Plasmodium falciparum PF3D7_0613500 (AP-3 complex subunit beta, putative)

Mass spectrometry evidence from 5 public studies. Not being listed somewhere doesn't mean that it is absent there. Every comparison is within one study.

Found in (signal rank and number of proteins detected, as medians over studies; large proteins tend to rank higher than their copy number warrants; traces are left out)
• cultured cells: no. 2200 of 3800 (2 studies, 1600 to 2700)
• gametocytes: no. 2300 of 4300 (1 study)
• asexual blood stage (Plasmodium falciparum with Homo sapiens): no. 2900 of 5900 (1 study)

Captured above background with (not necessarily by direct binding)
• rapalog vs no rapalog (C-terminal miniTurbo) [streptavidin pull-downs from asynchronous blood-stage Plasmodium falciparum parasites with endogenously tagged AP3 mu subunit and C-terminally fused miniTurbo]: 18x (n=2)
• rapalog vs no rapalog (N-terminal miniTurbo) [streptavidin pull-downs from asynchronous blood-stage Plasmodium falciparum parasites with endogenously tagged AP3 mu subunit and N-terminally fused miniTurbo]: 13x (n=2)
• PfSAMS-GFP-BirA pull-down vs wild-type NF54 control pull-down [streptavidin pull-downs from schizont-stage Plasmodium falciparum NF54 parasites cultured in human erythrocytes]: quantified only in PfSAMS BioID (n=3)